# ARL8B (ADP-ribosylation factor-like protein 8b) in Arabidopsis thaliana [Q93Y31]

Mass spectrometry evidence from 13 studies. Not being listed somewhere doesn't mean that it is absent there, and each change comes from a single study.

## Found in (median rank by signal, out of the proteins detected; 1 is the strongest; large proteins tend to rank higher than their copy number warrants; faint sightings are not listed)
root: #1900 of 4800 (3 studies, 1400 to 2000)
whole plant: #2300 of 6500 (3 studies, 630 to 4900)
seed: #2700 of 7800 (1 study)
shoot: #2100 of 4400 (3 studies, 1900 to 2100)
leaf: #2500 of 4300 (1 study)
seedling: #2900 of 5600 (2 studies, 2800 to 2900)

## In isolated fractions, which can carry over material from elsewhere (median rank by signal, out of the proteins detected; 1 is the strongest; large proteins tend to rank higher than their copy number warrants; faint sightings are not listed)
root, plasma membrane: #1400 of 4800 (1 study)

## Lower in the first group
shoots of 14-day-old Arabidopsis thaliana seedlings grown on MS Gelzan plates; proUBQ10::sfGFP-MfnG (OMY-producing) vs wild type: 1.5x (n=3)

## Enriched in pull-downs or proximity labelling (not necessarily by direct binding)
anti-GFP pull-downs from 7-day-old Arabidopsis thaliana seedlings expressing AP-3β-GFP vs anti-GFP pull-downs from 7-day-old Arabidopsis thaliana seedlings expressing GFP; AP-3β-GFP pull-down vs GFP alone: quantified only in AP-3β-GFP (n=2)